2310022A10Rik – Uncharacterized protein C19orf47 homolog in Mus musculus

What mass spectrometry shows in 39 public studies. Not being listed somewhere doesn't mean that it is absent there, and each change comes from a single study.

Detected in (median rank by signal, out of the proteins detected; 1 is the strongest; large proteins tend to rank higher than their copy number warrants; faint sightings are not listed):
- Th17 cells; no. 1200 of 6000 (1 study)
- T cells; no. 1700 of 6100 (1 study)
- pluripotent stem cells; no. 2000 of 7000 (1 study)
- MH22a cells; no. 2400 of 6300 (1 study)
- IMG microglial cells; no. 3100 of 7700 (2 studies, 2900 to 3300)
- CD8+ T cells; no. 3000 of 7100 (3 studies, 2700 to 3300)
- ML-1 cells; no. 3000 of 7000 (1 study)
- Th2 cells; no. 3200 of 7100 (1 study)
- skeletal muscle; no. 2400 of 3700 (1 study)
- CD4+ T cells; no. 3400 of 7400 (3 studies, 3300 to 3800)
- Pfa1 cells; no. 2600 of 4100 (1 study)
- induced regulatory T cells; no. 2600 of 3800 (1 study)
- blood progenitor cells; no. 3900 of 8300 (1 study)
- embryonic stem cells; no. 3100 of 5200 (8 studies, middle half 3000 to 3400)
- hepatoma cells; no. 4400 of 8600 (1 study)
- bone marrow-derived macrophages; no. 3700 of 6100 (1 study)
- posterior presomitic mesoderm; no. 4600 of 7800 (1 study)
- somites; no. 4600 of 7800 (1 study)
- anterior presomitic mesoderm; no. 4900 of 7800 (1 study)
- embryonic fibroblasts; no. 4700 of 6900 (1 study)

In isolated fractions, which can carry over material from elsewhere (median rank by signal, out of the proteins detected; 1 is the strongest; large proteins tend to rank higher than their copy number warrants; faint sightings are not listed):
- embryonic stem cells, acid-extracted histones; no. 290 of 1200 (1 study)
- pluripotent stem cells, chromatin; no. 690 of 5600 (1 study)
- embryonic stem cells, chromatin; no. 910 of 5400 (2 studies, 350 to 1500)
- embryonic stem cells, nucleus; no. 1600 of 6700 (1 study)
- C2C12 cells, nucleus; no. 1700 of 5800 (1 study)

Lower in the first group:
- bone marrow-derived macrophages differentiated in vitro with M-CSF from C57BL/6J mice; LPS (10 ng/ml, 24 h) vs untreated: 1.7× (n=4)
- primary cortical neurons cultured from E16.5 C57BL/6 mouse embryos; NMDA-induced chemical LTD vs untreated: 1.4× (n=4)
- mouse embryonic stem cell-derived gastruloids; 48 h vs 0 h: 1.7× (n=3)
- mouse embryonic stem cell-derived gastruloids; 72 h vs 0 h: 1.8× (n=3)
- mouse embryonic stem cell-derived gastruloids; 96 h vs 0 h: 1.8× (n=3)
- mouse embryonic stem cell-derived gastruloids; 120 h vs 0 h: 1.5× (n=3)
- cultured primary mouse mast cells; IgE and IL-4 vs untreated: 1.6× (n=4)
- cultured primary mouse mast cells; IgE, IL-4 and IL-33 vs untreated: 1.6× (n=4)

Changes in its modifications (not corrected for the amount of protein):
- S141 phosphorylation (G5E8E3): mouse Ba/F3 pro-B cells expressing JAK2 V617F; MEK inhibitor vs DMSO: quantified only in DMSO (n=4)
- T145 phosphorylation (A0A087WRI8): mouse Ba/F3 cells expressing FLT3-ITD with the insertion in the juxtamembrane domain; quizartinib (24 h) vs untreated: 2.2× lower (n=4)